Title: Arabidopsis thaliana NADH dehydrogenase [ubiquinone] iron-sulfur protein 6, mitochondrial (At3g03070)

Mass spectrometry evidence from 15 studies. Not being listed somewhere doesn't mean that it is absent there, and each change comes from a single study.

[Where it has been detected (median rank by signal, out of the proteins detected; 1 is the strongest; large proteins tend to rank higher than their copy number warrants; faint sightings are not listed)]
- whole plant | #2600 of 7700 (2 studies, 2400 to 2800)
- cultured cells | #2200 of 5100 (2 studies, 1900 to 2500)
- seedling | #2900 of 5000 (7 studies, 960 to 3600)
- leaf epidermis (Arabidopsis thaliana with Fusarium graminearum) | #2400 of 3600 (1 study)
- leaf epidermis | #2500 of 3700 (1 study)

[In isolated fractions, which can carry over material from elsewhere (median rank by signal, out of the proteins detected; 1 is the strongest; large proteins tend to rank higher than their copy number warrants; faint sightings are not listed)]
- root, plasma membrane | #1300 of 4800 (1 study)

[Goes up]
- nitrogen starvation vs control with nitrogen — Arabidopsis thaliana Col-0 plants — 2.5× (n=4)
- carbon starvation vs control with carbon, in atg7 knockout — Arabidopsis thaliana plants — 1.9× (n=4)

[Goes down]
- snap33-1 mutant vs wild type — 12-day-old Arabidopsis thaliana seedlings — 2× (n=3)
- lon1-1 mutant vs wild type Col-0 — 8-day-old dark-grown seedlings of Arabidopsis thaliana — 2.2× (n=3)

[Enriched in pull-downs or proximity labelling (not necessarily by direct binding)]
- MTF BirA mitochondrial pull-down vs wild-type control pull-down — streptavidin pull-downs of mitochondria from Arabidopsis thaliana root cell cultures — 2.2× (n=3)
- mRACE pull-down of MTF-labelled mitochondria vs wild-type negative control, seedlings — mRACE affinity purifications from seedlings of Arabidopsis thaliana — 2.4× (n=4)